# ACACB, Acetyl-CoA carboxylase, Oryctolagus cuniculus

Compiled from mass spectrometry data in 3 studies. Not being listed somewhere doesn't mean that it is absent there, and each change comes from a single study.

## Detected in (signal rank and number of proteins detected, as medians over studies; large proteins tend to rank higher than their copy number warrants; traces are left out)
liver (Oryctolagus cuniculus with Rabbit haemorrhagic disease virus) [rank 480 of 1200 (1 study)]
liver [rank 510 of 800 (1 study)]
heart left ventricle [rank 2100 of 4300 (1 study)]